## Oryctolagus cuniculus Ras GTPase-activating protein-binding protein 1 (A0A5F9DTZ5)

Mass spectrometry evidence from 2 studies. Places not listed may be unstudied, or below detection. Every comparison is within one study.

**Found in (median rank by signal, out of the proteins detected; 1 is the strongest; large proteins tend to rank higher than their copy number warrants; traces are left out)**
- heart left ventricle | no. 1300 of 4300 (1 study)
- liver | no. 720 of 1100 (1 study)
- liver (Oryctolagus cuniculus with Rabbit haemorrhagic disease virus) | no. 820 of 1200 (1 study)